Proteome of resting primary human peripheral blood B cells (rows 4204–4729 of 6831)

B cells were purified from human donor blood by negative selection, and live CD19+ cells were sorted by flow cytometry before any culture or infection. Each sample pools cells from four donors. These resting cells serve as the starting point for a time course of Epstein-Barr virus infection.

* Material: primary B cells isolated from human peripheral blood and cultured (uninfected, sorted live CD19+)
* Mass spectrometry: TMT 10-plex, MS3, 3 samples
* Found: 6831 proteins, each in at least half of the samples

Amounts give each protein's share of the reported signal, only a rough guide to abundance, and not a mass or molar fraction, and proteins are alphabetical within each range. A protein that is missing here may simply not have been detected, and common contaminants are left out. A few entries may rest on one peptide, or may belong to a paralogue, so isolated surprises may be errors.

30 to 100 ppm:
* AACS (Acetoacetyl-CoA synthetase)
* ABCB4 (Phosphatidylcholine translocator ABCB4)
* ABCC4 (ATP-binding cassette sub-family C member 4)
* ABHD13 (Protein ABHD13)
* ABHD16A (Phosphatidylserine lipase ABHD16A)
* ACADS (Short-chain specific acyl-CoA dehydrogenase, mitochondrial)
* ACOT8 (Acyl-coenzyme A thioesterase 8)
* ACOX1 (Peroxisomal acyl-coenzyme A oxidase 1)
* ACOX3 (Peroxisomal acyl-coenzyme A oxidase 3)
* ACY1 (Aminoacylase-1)
* ADA2 (Adenosine deaminase 2)
* ADAT2 (tRNA-specific adenosine deaminase 2)
* AGMAT (Guanidino acid hydrolase, mitochondrial)
* ALDH7A1 (Alpha-aminoadipic semialdehyde dehydrogenase)
* ALG5 (Dolichyl-phosphate beta-glucosyltransferase)
* AMDHD2 (N-acetylglucosamine-6-phosphate deacetylase)
* AMFR (E3 ubiquitin-protein ligase AMFR)
* ANGEL2 (Protein angel homolog 2)
* AP1S2 (AP-1 complex subunit sigma-2)
* AP3S1 (AP-3 complex subunit sigma-1)
* AP4S1 (AP-4 complex subunit sigma-1)
* APOBEC3C (DNA dC->dU-editing enzyme APOBEC-3C)
* APOBR (Apolipoprotein B receptor)
* ARAP2 (Arf-GAP with Rho-GAP domain, ANK repeat and PH domain-containing protein 2)
* ARF3 (ADP-ribosylation factor 3)
* ARFGAP1 (ADP-ribosylation factor GTPase-activating protein 1)
* ARFIP2 (Arfaptin-2)
* ARID3A (AT-rich interactive domain-containing protein 3A)
* ARID5A (AT-rich interactive domain-containing protein 5A)
* ARL14EP (ARL14 effector protein)
* ARMH3 (Armadillo-like helical domain-containing protein 3)
* ASF1A (Histone chaperone ASF1A)
* ATG12 (Ubiquitin-like protein ATG12)
* ATG5 (Autophagy protein 5)
* ATG7 (Ubiquitin-like modifier-activating enzyme ATG7)
* ATL2 (Atlastin-2)
* ATP2B4 (Plasma membrane calcium-transporting ATPase 4)
* ATP2C1 (Calcium-transporting ATPase type 2C member 1)
* ATP5J2-PTCD1 (Pentatricopeptide repeat-containing protein 1, mitochondrial)
* ATP7A (Copper-transporting ATPase 1)
* ATXN1L (Ataxin-1-like)
* BACH1 (Transcription regulator protein BACH1)
* BAHD1 (Bromo adjacent homology domain-containing 1 protein)
* BAX (Apoptosis regulator BAX)
* BCL10 (B-cell lymphoma/leukemia 10)
* BIN3 (Bridging integrator 3)
* BLM (RecQ-like DNA helicase BLM)
* BORCS8 (BLOC-1-related complex subunit 8)
* BPGM (Bisphosphoglycerate mutase)
* BPNT2 (Golgi-resident adenosine 3',5'-bisphosphate 3'-phosphatase)
* BRF1 (Transcription factor IIIB 90 kDa subunit)
* BTLA (B- and T-lymphocyte attenuator)
* C18orf21 (UPF0711 protein C18orf21)
* C1orf174 (UPF0688 protein C1orf174)
* CAB39L (Calcium-binding protein 39-like)
* CALCOCO1 (Calcium-binding and coiled-coil domain-containing protein 1)
* CARM1 (Histone-arginine methyltransferase CARM1)
* CBX6 (Chromobox protein homolog 6)
* CCDC90B (Coiled-coil domain-containing protein 90B, mitochondrial)
* CCM2 (Cerebral cavernous malformations 2 protein)
* CCSAP (Centriole, cilia and spindle-associated protein)
* CD19 (B-lymphocyte antigen CD19)
* CD48 (CD48 antigen)
* CD6 (T-cell differentiation antigen CD6)
* CD79B (B-cell antigen receptor complex-associated protein beta chain)
* CD82 (CD82 antigen)
* CDC16 (Cell division cycle protein 16 homolog)
* CDK7 (Cyclin-dependent kinase 7)
* CENPF (Centromere protein F)
* CEP63 (Centrosomal protein of 63 kDa)
* CEP68 (Centrosomal protein of 68 kDa)
* CEP97 (Centrosomal protein of 97 kDa)
* CFAP418 (Cilia- and flagella-associated protein 418)
* CGAS (Cyclic GMP-AMP synthase)
* CHFR (E3 ubiquitin-protein ligase CHFR)
* CHID1 (Chitinase domain-containing protein 1)
* CHMP6 (Charged multivesicular body protein 6)
* CLN5 (Bis(monoacylglycero)phosphate synthase CLN5)
* CLPTM1 (Putative lipid scramblase CLPTM1)
* CNOT11 (CCR4-NOT transcription complex subunit 11)
* CNOT4 (CCR4-NOT transcription complex subunit 4)
* CNPY4 (Protein canopy homolog 4)
* COA7 (Cytochrome c oxidase assembly factor 7)
* COLGALT1 (Procollagen galactosyltransferase 1)
* COMMD4 (COMM domain-containing protein 4)
* COMT (Catechol O-methyltransferase)
* COPS7A (COP9 signalosome complex subunit 7a)
* COQ6 (Ubiquinone biosynthesis monooxygenase COQ6, mitochondrial)
* COX19 (Cytochrome c oxidase assembly protein COX19)
* COX7A2 (Cytochrome c oxidase subunit 7A2, mitochondrial)
* CRELD2 (Protein disulfide isomerase CRELD2)
* CTC1 (CST complex subunit CTC1)
* CWC25 (Pre-mRNA-splicing factor CWC25 homolog)
* CWC27 (Spliceosome-associated protein CWC27 homolog)
* CYB5A (Cytochrome b5)
* CYTH1 (Cytohesin-1)
* DCAF5 (DDB1- and CUL4-associated factor 5)
* DCLRE1C (Protein artemis)
* DDA1 (DET1- and DDB1-associated protein 1)
* DDHD1 (Phospholipase DDHD1)
* DDX60L (Probable ATP-dependent RNA helicase DDX60-like)
* DEFA3 (Neutrophil defensin 3)
* DENND10 (DENN domain-containing protein 10)
* DENND4B (DENN domain-containing protein 4B)
* DHCR24 (Delta(24)-sterol reductase)
* DIMT1 (Dimethyladenosine transferase)
* DMAC2L (ATP synthase subunit s, mitochondrial)
* DNAJB14 (DnaJ homolog subfamily B member 14)
* DNAJB6 (DnaJ homolog subfamily B member 6)
* DNAJC21 (DnaJ homolog subfamily C member 21)
* DOK1 (Docking protein 1)
* DPH2 (2-(3-amino-3-carboxypropyl)histidine synthase subunit 2)
* DPM1 (Dolichol-phosphate mannosyltransferase subunit 1)
* DPY30 (Protein dpy-30 homolog)
* DROSHA (Ribonuclease 3)
* DUS1L (tRNA-dihydrouridine(16/17) synthase [NAD(P)(+)]-like)
* DUS2 (tRNA-dihydrouridine(20) synthase [NAD(P)+]-like)
* DUSP22 (Dual specificity protein phosphatase 22)
* DUSP23 (Dual specificity protein phosphatase 23)
* DXO (Decapping and exoribonuclease protein)
* DYNLT3 (Dynein light chain Tctex-type 3)
* E4F1 (Transcription factor E4F1)
* ECD (Protein ecdysoneless homolog)
* EEF2K (Eukaryotic elongation factor 2 kinase)
* EEIG1 (Early estrogen-induced gene 1 protein)
* EIF2AK2 (Interferon-induced, double-stranded RNA-activated protein kinase)
* EIF3K (Eukaryotic translation initiation factor 3 subunit K)
* ELF4 (ETS-related transcription factor Elf-4)
* EMC2 (ER membrane protein complex subunit 2)
* EMC8 (ER membrane protein complex subunit 8)
* ERGIC3 (Endoplasmic reticulum-Golgi intermediate compartment protein 3)
* ETFRF1 (Electron transfer flavoprotein regulatory factor 1)
* EVI2A (Protein EVI2A)
* EXOSC2 (Exosome complex component RRP4)
* EZH1 (Histone-lysine N-methyltransferase EZH1)
* FAHD1 (Oxaloacetate tautomerase FAHD1, mitochondrial)
* FAHD2B (Oxaloacetate tautomerase FAHD2B, mitochondrial)
* FAM20B (Glycosaminoglycan xylosylkinase)
* FAM50A (Protein FAM50A)
* FANCD2 (Fanconi anemia group D2 protein)
* FASTKD2 (FAST kinase domain-containing protein 2, mitochondrial)
* FBRS (Probable fibrosin-1)
* FBXL17 (F-box/LRR-repeat protein 17)
* FBXL20 (F-box/LRR-repeat protein 20)
* FBXO22 (F-box only protein 22)
* FBXO6 (F-box only protein 6)
* FCF1 (rRNA-processing protein FCF1 homolog)
* FCRL1 (Fc receptor-like protein 1)
* FER (Tyrosine-protein kinase Fer)
* FGFR1OP2 (FGFR1 oncogene partner 2)
* FKBP3 (Peptidyl-prolyl cis-trans isomerase FKBP3)
* FOCAD (Focadhesin)
* FOXRED1 (FAD-dependent oxidoreductase domain-containing protein 1)
* FSAF1 (40S small subunit processome assembly factor 1)
* GABARAPL2 (Gamma-aminobutyric acid receptor-associated protein-like 2)
* GAS7 (Growth arrest-specific protein 7)
* GCC1 (GRIP and coiled-coil domain-containing protein 1)
* GDAP1 (Ganglioside-induced differentiation-associated protein 1)
* GEMIN2 (Gem-associated protein 2)
* GEMIN4 (Gem-associated protein 4)
* GEMIN8 (Gem-associated protein 8)
* GID8 (Glucose-induced degradation protein 8 homolog)
* GIMAP1 (GTPase IMAP family member 1)
* GLMN (Glomulin)
* GNAI3 (Guanine nucleotide-binding protein G(i) subunit alpha-3)
* GOLT1B (Vesicle transport protein GOT1B)
* GON4L (GON-4-like protein)
* GOSR2 (Golgi SNAP receptor complex member 2)
* GPHN (Gephyrin)
* GRAP (GRB2-related adapter protein)
* GRN (Progranulin)
* GSDMD (Gasdermin-D)
* GTF2H3 (General transcription factor IIH subunit 3)
* GTPBP10 (GTP-binding protein 10)
* GTPBP3 (5-taurinomethyluridine-[tRNA] synthase subunit GTPB3, mitochondrial)
* GYG1 (Glycogenin-1)
* HAT1 (Histone acetyltransferase type B catalytic subunit)
* HAUS5 (HAUS augmin-like complex subunit 5)
* HEATR3 (HEAT repeat-containing protein 3)
* HEXIM1 (Protein HEXIM1)
* HM13 (Signal peptide peptidase)
* HMBOX1 (Homeobox-containing protein 1)
* HMG20A (High mobility group protein 20A)
* HMG20B (SWI/SNF-related matrix-associated actin-dependent regulator of chromatin subfamily E member 1-related)
* HPRT1 (Hypoxanthine-guanine phosphoribosyltransferase)
* HPS6 (BLOC-2 complex member HPS6)
* HS2ST1 (Heparan sulfate 2-O-sulfotransferase 1)
* HYPK (Huntingtin-interacting protein K)
* IFIT2 (Interferon-induced protein with tetratricopeptide repeats 2)
* IFRD1 (Interferon-related developmental regulator 1)
* IFRD2 (Interferon-related developmental regulator 2)
* IGFN1 (Immunoglobulin-like and fibronectin type III domain-containing protein 1)
* IGSF8 (Immunoglobulin superfamily member 8)
* ILRUN (Protein ILRUN)
* IMP3 (U3 small nucleolar ribonucleoprotein protein IMP3)
* INF2 (Inverted formin-2)
* INTS11 (Integrator complex subunit 11)
* INTS5 (Integrator complex subunit 5)
* IP6K1 (Inositol hexakisphosphate kinase 1)
* IRAK1 (Interleukin-1 receptor-associated kinase 1)
* IRF2BP2 (Interferon regulatory factor 2-binding protein 2)
* IRGQ (Immunity-related GTPase family Q protein)
* ITFG2 (KICSTOR complex protein ITFG2)
* JAK2 (Tyrosine-protein kinase JAK2)
* JMY (Junction-mediating and -regulatory protein)
* JRK (Jerky protein homolog)
* KATNA1 (Katanin p60 ATPase-containing subunit A1)
* KATNB1 (Katanin p80 WD40 repeat-containing subunit B1)
* KCMF1 (E3 ubiquitin-protein ligase KCMF1)
* KCTD10 (BTB/POZ domain-containing adapter for CUL3-mediated RhoA degradation protein 3)
* KDM4A (Lysine-specific demethylase 4A)
* KDM6B (Lysine-specific demethylase 6B)
* KHDC4 (KH homology domain-containing protein 4)
* KIAA0930 (Uncharacterized protein KIAA0930)
* KIDINS220 (Kinase D-interacting substrate of 220 kDa)
* KIF5C (Kinesin heavy chain isoform 5C)
* KIFAP3 (Kinesin-associated protein 3)
* KLF13 (Krueppel-like factor 13)
* KLHL14 (Kelch-like protein 14)
* KNTC1 (Kinetochore-associated protein 1)
* KSR1 (Kinase suppressor of Ras 1)
* KTI12 (Protein KTI12 homolog)
* LAT2 (Linker for activation of T-cells family member 2)
* LDB1 (LIM domain-binding protein 1)
* LIN54 (Protein lin-54 homolog)
* LIN7C (Protein lin-7 homolog C)
* LMF2 (Lipase maturation factor 2)
* LPGAT1 (Acyl-CoA:lysophosphatidylglycerol acyltransferase 1)
* LRPAP1 (Alpha-2-macroglobulin receptor-associated protein)
* LRRC57 (Leucine-rich repeat-containing protein 57)
* LRRC59 (Leucine-rich repeat-containing protein 59)
* LRRC8D (Volume-regulated anion channel subunit LRRC8D)
* LSM14B (Protein LSM14 homolog B)
* LSS (Lanosterol synthase)
* LXN (Latexin)
* LYSMD2 (LysM and putative peptidoglycan-binding domain-containing protein 2)
* MAIP1 (m-AAA protease-interacting protein 1, mitochondrial)
* MAN2A1 (Alpha-mannosidase 2)
* MAP2K7 (Dual specificity mitogen-activated protein kinase kinase 7)
* MAP3K8 (Mitogen-activated protein kinase kinase kinase 8)
* MAPK12 (Mitogen-activated protein kinase 12)
* MAPRE3 (Microtubule-associated protein RP/EB family member 3)
* MDFIC (MyoD family inhibitor domain-containing protein)
* MED13L (Mediator of RNA polymerase II transcription subunit 13-like)
* MED20 (Mediator of RNA polymerase II transcription subunit 20)
* MED24 (Mediator of RNA polymerase II transcription subunit 24)
* MED25 (Mediator of RNA polymerase II transcription subunit 25)
* MED30 (Mediator of RNA polymerase II transcription subunit 30)
* MED4 (Mediator of RNA polymerase II transcription subunit 4)
* MED6 (Mediator of RNA polymerase II transcription subunit 6)
* MEF2A (Myocyte-specific enhancer factor 2A)
* METTL17 (Ribosome assembly protein METTL17, mitochondrial)
* METTL21A (Protein N-lysine methyltransferase METTL21A)
* MFSD11 (UNC93-like protein MFSD11)
* MGAT1 (Alpha-1,3-mannosyl-glycoprotein 2-beta-N-acetylglucosaminyltransferase)
* MGST3 (Glutathione S-transferase 3, mitochondrial)
* MIB1 (E3 ubiquitin-protein ligase MIB1)
* MRPL1 (Large ribosomal subunit protein uL1m)
* MRPL16 (Large ribosomal subunit protein uL16m)
* MRPL41 (Large ribosomal subunit protein mL41)
* MRPL48 (Large ribosomal subunit protein mL48)
* MRPS12 (Small ribosomal subunit protein uS12m)
* MRPS16 (Small ribosomal subunit protein bS16m)
* MRPS25 (Small ribosomal subunit protein mS25)
* MRPS7 (Small ribosomal subunit protein uS7m)
* MTMR10 (Myotubularin-related protein 10)
* MTMR3 (Phosphatidylinositol-3,5-bisphosphate 3-phosphatase MTMR3)
* MTMR9 (Myotubularin-related protein 9)
* MTRFR (Mitochondrial translation release factor in rescue)
* MVK (Mevalonate kinase)
* N4BP2 (NEDD4-binding protein 2)
* NAIF1 (Nuclear apoptosis-inducing factor 1)
* NCK2 (Cytoplasmic protein NCK2)
* NDRG2 (Protein NDRG2)
* NDUFA2 (NADH dehydrogenase [ubiquinone] 1 alpha subcomplex subunit 2)
* NDUFB4 (NADH dehydrogenase [ubiquinone] 1 beta subcomplex subunit 4)
* NECAP1 (Adaptin ear-binding coat-associated protein 1)
* NEK6 (Serine/threonine-protein kinase Nek6)
* NF1 (Neurofibromin)
* NFAT5 (Nuclear factor of activated T-cells 5)
* NFKBIA (NF-kappa-B inhibitor alpha)
* NISCH (Nischarin)
* NLE1 (Notchless protein homolog 1)
* NLRP1 (NACHT, LRR and PYD domains-containing protein 1)
* NME3 (Nucleoside diphosphate kinase 3)
* NOA1 (Nitric oxide-associated protein 1)
* NOTCH2 (Neurogenic locus notch homolog protein 2)
* NPEPL1 (Probable aminopeptidase NPEPL1)
* NR2C2AP (Nuclear receptor 2C2-associated protein)
* NRBF2 (Nuclear receptor-binding factor 2)
* NRBP1 (Nuclear receptor-binding protein)
* NRF1 (Nuclear respiratory factor 1)
* NSA2 (Ribosome biogenesis protein NSA2 homolog)
* NSMCE2 (E3 SUMO-protein ligase NSE2)
* NT5C2 (Cytosolic purine 5'-nucleotidase)
* NT5C3B (7-methylguanosine phosphate-specific 5'-nucleotidase)
* NTAN1 (Protein N-terminal asparagine amidohydrolase)
* NTHL1 (Endonuclease III-like protein 1)
* NTMT1 (N-terminal Xaa-Pro-Lys N-methyltransferase 1)
* NUDCD2 (NudC domain-containing protein 2)
* NUDT19 (Acyl-coenzyme A diphosphatase NUDT19)
* NUDT5 (ADP-sugar pyrophosphatase)
* NUFIP1 (FMR1-interacting protein NUFIP1)
* NUTF2 (Nuclear transport factor 2)
* OAT (Ornithine aminotransferase, mitochondrial)
* OGFOD1 (Prolyl 3-hydroxylase OGFOD1)
* OGFRL1 (Opioid growth factor receptor-like protein 1)
* OSBPL3 (Oxysterol-binding protein-related protein 3)
* OXSM (3-oxoacyl-[acyl-carrier-protein] synthase, mitochondrial)
* PAG1 (Phosphoprotein associated with glycosphingolipid-enriched microdomains 1)
* PAK1IP1 (p21-activated protein kinase-interacting protein 1)
* PARS2 (Probable proline--tRNA ligase, mitochondrial)
* PBXIP1 (Pre-B-cell leukemia transcription factor-interacting protein 1)
* PCMTD1 (Protein-L-isoaspartate O-methyltransferase domain-containing protein 1)
* PDCD6 (Programmed cell death protein 6)
* PDE4B (3',5'-cyclic-AMP phosphodiesterase 4B)
* PDK2 ([Pyruvate dehydrogenase (acetyl-transferring)] kinase isozyme 2, mitochondrial)
* PFDN6 (Prefoldin subunit 6)
* PGM2L1 (Glucose 1,6-bisphosphate synthase)
* PHACTR2 (Phosphatase and actin regulator)
* PHACTR4 (Phosphatase and actin regulator 4)
* PIAS1 (E3 SUMO-protein ligase PIAS1)
* PIGT (GPI-anchor transamidase component PIGT)
* PIP4K2C (Phosphatidylinositol 5-phosphate 4-kinase type-2 gamma)
* PLP2 (Proteolipid protein 2)
* PNPO (Pyridoxine-5'-phosphate oxidase)
* POC5 (Centrosomal protein POC5)
* POFUT1 (GDP-fucose protein O-fucosyltransferase 1)
* POLD2 (DNA polymerase delta subunit 2)
* POLDIP2 (Polymerase delta-interacting protein 2)
* POLE (DNA polymerase epsilon catalytic subunit A)
* POLE3 (DNA polymerase epsilon subunit 3)
* POP7 (Ribonuclease P protein subunit p20)
* POU2AF1 (POU domain class 2-associating factor 1)
* POU2F2 (POU domain, class 2, transcription factor 2)
* PPFIBP1 (Liprin-beta-1)
* PPIP5K1 (Inositol hexakisphosphate and diphosphoinositol-pentakisphosphate kinase 1)
* PPP1R11 (E3 ubiquitin-protein ligase PPP1R11)
* PPP2R5C (Serine/threonine-protein phosphatase 2A 56 kDa regulatory subunit gamma isoform)
* PRDM10 (PR domain zinc finger protein 10)
* PREB (Guanine nucleotide-exchange factor SEC12)
* PRIM1 (DNA primase small subunit)
* PRIM2 (DNA primase large subunit)
* PRNP (Major prion protein)
* PRPS1 (Ribose-phosphate pyrophosphokinase 1)
* PRUNE1 (Exopolyphosphatase PRUNE1)
* PRXL2B (Prostamide/prostaglandin F synthase)
* PTP4A1 (Protein tyrosine phosphatase type IVA 1)
* PTPRA (Receptor-type tyrosine-protein phosphatase alpha)
* PTRH2 (Peptidyl-tRNA hydrolase 2, mitochondrial)
* PTRHD1 (Putative peptidyl-tRNA hydrolase PTRHD1)
* PUS7L (Pseudouridylate synthase PUS7L)
* PYGO2 (Pygopus homolog 2)
* QDPR (Dihydropteridine reductase)
* RAB11FIP4 (Rab11 family-interacting protein 4)
* RAB18 (Ras-related protein Rab-18)
* RAB2A (Ras-related protein Rab-2A)
* RAD18 (E3 ubiquitin-protein ligase RAD18)
* RAMAC (RNA guanine-N7 methyltransferase activating subunit)
* RANBP10 (Ran-binding protein 10)
* RAPGEF2 (Rap guanine nucleotide exchange factor 2)
* RASA1 (Ras GTPase-activating protein 1)
* RASSF3 (Ras association domain-containing protein 3)
* RBM15B (Putative RNA-binding protein 15B)
* RBM38 (RNA-binding protein 38)
* RBPJ (Recombining binding protein suppressor of hairless)
* RC3H1 (Roquin-1)
* RCN1 (Reticulocalbin-1)
* REXO1 (RNA exonuclease 1 homolog)
* REXO2 (Oligoribonuclease, mitochondrial)
* RFFL (E3 ubiquitin-protein ligase rififylin)
* RIOK1 (Serine/threonine-protein kinase RIO1)
* RIT1 (GTP-binding protein Rit1)
* RNF126 (E3 ubiquitin-protein ligase RNF126)
* RNF167 (E3 ubiquitin-protein ligase RNF167)
* RNPC3 (RNA-binding region-containing protein 3)
* RPF1 (Ribosome production factor 1)
* RPF2 (Ribosome production factor 2 homolog)
* RPP25 (Ribonuclease P protein subunit p25)
* RPS27L (Ribosomal protein eS27-like)
* RPUSD4 (Pseudouridylate synthase RPUSD4, mitochondrial)
* RUNX1 (Runt-related transcription factor 1)
* S100A11 (Protein S100-A11)
* S100A4 (Protein S100-A4)
* SCLT1 (Sodium channel and clathrin linker 1)
* SCO2 (Protein SCO2 homolog, mitochondrial)
* SEC61B (Protein transport protein Sec61 subunit beta)
* SEPHS1 (Selenide, water dikinase 1)
* SERF2 (Small EDRK-rich factor 2)
* SESN3 (Sestrin-3)
* SETDB2 (Histone-lysine N-methyltransferase SETDB2)
* SF3B4 (Splicing factor 3B subunit 4)
* SFXN3 (Sideroflexin-3)
* SFXN4 (Sideroflexin-4)
* SGPP1 (Sphingosine-1-phosphate phosphatase 1)
* SGTB (Small glutamine-rich tetratricopeptide repeat-containing protein beta)
* SH3BP5 (SH3 domain-binding protein 5)
* SINHCAF (SIN3-HDAC complex-associated factor)
* SIRT3 (NAD-dependent protein deacetylase sirtuin-3, mitochondrial)
* SLC15A4 (Solute carrier family 15 member 4)
* SLC16A7 (Monocarboxylate transporter 2)
* SLC25A10 (Mitochondrial dicarboxylate carrier)
* SLC25A13 (Electrogenic aspartate/glutamate antiporter SLC25A13, mitochondrial)
* SLC25A22 (Mitochondrial glutamate carrier 1)
* SLC25A51 (Mitochondrial nicotinamide adenine dinucleotide transporter SLC25A51)
* SLC4A7 (Sodium bicarbonate cotransporter 3)
* SLC9A7 (Sodium/hydrogen exchanger 7)
* SMCR8 (Guanine nucleotide exchange protein SMCR8)
* SMN1 (Survival motor neuron protein)
* SNAPC4 (snRNA-activating protein complex subunit 4)
* SNF8 (Vacuolar-sorting protein SNF8)
* SNRNP35 (U11/U12 small nuclear ribonucleoprotein 35 kDa protein)
* SNRPD3 (Small nuclear ribonucleoprotein Sm D3)
* SNUPN (Snurportin-1)
* SNX30 (Sorting nexin-30)
* SOAT1 (Sterol O-acyltransferase 1)
* SP140L (Nuclear body protein SP140-like protein)
* SPAG1 (Sperm-associated antigen 1)
* SPICE1 (Spindle and centriole-associated protein 1)
* SRM (Spermidine synthase)
* SS18 (Protein SSXT)
* SSNA1 (Microtubule nucleation factor SSNA1)
* SSR1 (Translocon-associated protein subunit alpha)
* STAT5B (Signal transducer and activator of transcription 5B)
* STAU2 (Double-stranded RNA-binding protein Staufen homolog 2)
* STRN4 (Striatin-4)
* STX11 (Syntaxin-11)
* STX3 (Syntaxin-3)
* STX8 (Syntaxin-8)
* SUDS3 (Sin3 histone deacetylase corepressor complex component SDS3)
* SUPT20H (Transcription factor SPT20 homolog)
* SUPT7L (STAGA complex 65 subunit gamma)
* SYVN1 (E3 ubiquitin-protein ligase synoviolin)
* SZRD1 (SUZ RNA-binding domain-containing)
* TACO1 (Translational activator of cytochrome c oxidase 1)
* TAF8 (Transcription initiation factor TFIID subunit 8)
* TAF9 (Transcription initiation factor TFIID subunit 9)
* TANGO6 (Transport and Golgi organization protein 6 homolog)
* TARBP2 (RISC-loading complex subunit TARBP2)
* TASL (TLR adapter interacting with SLC15A4 on the lysosome)
* TATDN2 (3'-5' RNA nuclease TATDN2)
* TBC1D10B (TBC1 domain family member 10B)
* TBC1D24 (TBC1 domain family member 24)
* TBCC (Tubulin-specific chaperone C)
* TBCK (TBC domain-containing protein kinase-like protein)
* TBP (TATA-box-binding protein)
* TCAF2 (TRPM8 channel-associated factor 2)
* TCF25 (Ribosome quality control complex subunit TCF25)
* TEP1 (Telomerase protein component 1)
* TFAP4 (Transcription factor AP-4)
* TGFBR2 (TGF-beta receptor type-2)
* THAP1 (THAP domain-containing protein 1)
* THTPA (Thiamine-triphosphatase)
* TIGAR (Fructose-2,6-bisphosphatase TIGAR)
* TMEM201 (Transmembrane protein 201)
* TMSB4X (Thymosin beta-4)
* TNFRSF13B (Tumor necrosis factor receptor superfamily member 13B)
* TOP3A (DNA topoisomerase 3-alpha)
* TOP3B (DNA topoisomerase 3-beta-1)
* TOR1B (Torsin-1B)
* TP53I11 (Tumor protein p53-inducible protein 11)
* TRAF6 (TNF receptor-associated factor 6)
* TRAF7 (E3 ubiquitin-protein ligase TRAF7)
* TRAPPC12 (Trafficking protein particle complex subunit 12)
* TREX1 (Three-prime repair exonuclease 1)
* TRIAP1 (TP53-regulated inhibitor of apoptosis 1)
* TRIT1 (tRNA dimethylallyltransferase)
* TRMT10A (tRNA methyltransferase 10 homolog A)
* TRMT112 (Multifunctional methyltransferase subunit TRM112-like protein)
* TRMT61B (tRNA (adenine(58)-N(1))-methyltransferase, mitochondrial)
* TRMU (Mitochondrial tRNA-specific 2-thiouridylase 1)
* TSC22D1 (TSC22 domain family protein 1)
* TSEN34 (tRNA-splicing endonuclease subunit Sen34)
* TSPAN31 (Tetraspanin-31)
* TUBA4A (Tubulin alpha-4A chain)
* TUBB (Tubulin beta chain)
* TUBB1 (Tubulin beta-1 chain)
* TUBG1 (Tubulin gamma-1 chain)
* TUBGCP6 (Gamma-tubulin complex component 6)
* TXNDC9 (Thioredoxin domain-containing protein 9)
* TYW1 (S-adenosyl-L-methionine-dependent tRNA 4-demethylwyosine synthase TYW1)
* UAP1 (UDP-N-acetylhexosamine pyrophosphorylase)
* UBA52 (Ubiquitin-ribosomal protein eL40 fusion protein)
* UBAP1 (Ubiquitin-associated protein 1)
* UBE2F (NEDD8-conjugating enzyme UBE2F)
* UBL4A (Ubiquitin-like protein 4A)
* UBL7 (Ubiquitin-like protein 7)
* UBQLN1 (Ubiquilin-1)
* UBXN7 (UBX domain-containing protein 7)
* UCHL3 (Ubiquitin carboxyl-terminal hydrolase isozyme L3)
* UCKL1 (Uridine-cytidine kinase-like 1)
* UNC119B (Protein unc-119 homolog B)
* UNC13D (Protein unc-13 homolog D)
* UQCC2 (Ubiquinol-cytochrome c reductase complex assembly factor 2)
* USP13 (Ubiquitin carboxyl-terminal hydrolase 13)
* USP19 (Ubiquitin carboxyl-terminal hydrolase 19)
* USP22 (Ubiquitin carboxyl-terminal hydrolase 22)
* UTP23 (rRNA-processing protein UTP23 homolog)
* UTP4 (U3 small nucleolar RNA-associated protein 4 homolog)
* VAMP4 (Vesicle-associated membrane protein 4)
* VAT1 (Synaptic vesicle membrane protein VAT-1 homolog)
* VPS37A (Vacuolar protein sorting-associated protein 37A)
* WDR24 (GATOR2 complex protein WDR24)
* WDR4 (tRNA (guanine-N(7)-)-methyltransferase non-catalytic subunit WDR4)
* WDTC1 (WD and tetratricopeptide repeats protein 1)
* WIPI2 (WD repeat domain phosphoinositide-interacting protein 2)
* WWP2 (NEDD4-like E3 ubiquitin-protein ligase WWP2)
* XAF1 (XIAP-associated factor 1)
* YTHDF1 (YTH domain-containing family protein 1)
* ZC3H3 (Zinc finger CCCH domain-containing protein 3)
* ZFP62 (Zinc finger protein 62 homolog)
* ZFTRAF1 (Zinc finger TRAF-type-containing protein 1)
* ZNF146 (Zinc finger protein OZF)
* ZNF346 (Zinc finger protein 346)
* ZNF362 (Zinc finger protein 362)
* ZNF446 (Zinc finger protein 446)
* ZNF587 (Zinc finger protein 587)
* ZNF598 (E3 ubiquitin-protein ligase ZNF598)
* ZNF609 (Zinc finger protein 609)
* ZNF646 (Zinc finger protein 646)
* ZNF654 (Zinc finger protein 654)
* ZNF768 (Zinc finger protein 768)
* ZNF8 (Zinc finger protein 8)
* ZNHIT3 (Zinc finger HIT domain-containing protein 3)
* ZSCAN18 (Zinc finger and SCAN domain-containing protein 18)
* ZZZ3 (ZZ-type zinc finger-containing protein 3)